Title: MED18 – Phosphatase and actin regulator 4 in Sus scrofa

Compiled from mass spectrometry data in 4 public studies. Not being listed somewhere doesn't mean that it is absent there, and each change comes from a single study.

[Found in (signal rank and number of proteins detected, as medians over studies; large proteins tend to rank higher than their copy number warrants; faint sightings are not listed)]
pancreas	no. 4000 of 6500 (2 studies, 4000 to 4100)
pancreatic ductal organoids	no. 5700 of 8300 (1 study)

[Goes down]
6 months vs 0 months old, small-body Lijiang pigs [longissimus dorsi muscle of small-body Lijiang pigs]: 2.6-fold (n=3)